Oryza sativa Os04g0574200 OSJNBa0019K04.16 protein

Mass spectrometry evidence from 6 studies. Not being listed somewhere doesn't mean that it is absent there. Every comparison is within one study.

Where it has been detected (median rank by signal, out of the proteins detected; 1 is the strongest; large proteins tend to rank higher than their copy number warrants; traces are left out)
- seed | rank 160 of 6000 (1 study)
- cultured cells | rank 380 of 1900 (1 study)
- leaf | rank 2100 of 7700 (2 studies, 890 to 3400)
- shoot | rank 2400 of 4300 (1 study)
- shoot (Oryza sativa with Rhizoctonia solani) | rank 2500 of 4300 (1 study)

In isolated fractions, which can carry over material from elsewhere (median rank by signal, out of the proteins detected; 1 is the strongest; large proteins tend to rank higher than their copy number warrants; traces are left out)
- leaf sheath, plasma membrane | rank 55 of 1900 (1 study)
- shoot, extracellular vesicles | rank 280 of 3900 (1 study)
- mature grain, starch granules | rank 310 of 1200 (1 study)
- shoot, extracellular vesicles (Oryza sativa with Rhizoctonia solani) | rank 520 of 3300 (1 study)

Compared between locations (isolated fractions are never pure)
- seed vs leaf, in Oryza sativa: 9x higher (n=3)